## Cortexolone

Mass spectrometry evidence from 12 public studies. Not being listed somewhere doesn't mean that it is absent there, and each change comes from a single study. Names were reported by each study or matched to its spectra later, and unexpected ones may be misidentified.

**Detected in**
urine (Homo sapiens) | 2 studies
feces (Homo sapiens) | 2 studies
blood plasma (Homo sapiens) | 1 study
blood serum (Homo sapiens) | 1 study
amniotic fluid (Homo sapiens) | 1 study
cerebrospinal fluid (Mus musculus) | 1 study
lung (Mus musculus) | 1 study
liver (Mus musculus) | 1 study
blood serum (Mus musculus) | 1 study
liver (Rattus norvegicus) | 1 study
blood plasma (Rattus norvegicus) | 1 study
placenta (Rattus norvegicus) | 1 study
fetal liver (Rattus norvegicus) | 1 study
fetal brain (Rattus norvegicus) | 1 study

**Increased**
lungs of adult female C57BL/6 mice | hyperoxia (>95% O2) vs room air, saline-treated | 10× (n=3)